## Chaetomium thermophilum CTHT_0042620 (Elongation factor 1-alpha)

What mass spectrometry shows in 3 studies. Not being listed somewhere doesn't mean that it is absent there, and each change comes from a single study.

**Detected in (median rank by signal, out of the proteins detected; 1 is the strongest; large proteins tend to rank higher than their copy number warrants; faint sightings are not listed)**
- mycelium | rank 120 of 3700 (1 study)
- cultured cells | rank 500 of 5000 (1 study)

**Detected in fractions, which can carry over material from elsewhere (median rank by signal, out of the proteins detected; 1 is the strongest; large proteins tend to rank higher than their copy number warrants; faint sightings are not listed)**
- cultured cells, high-molecular-weight SEC fractions | rank 200 of 3000 (1 study)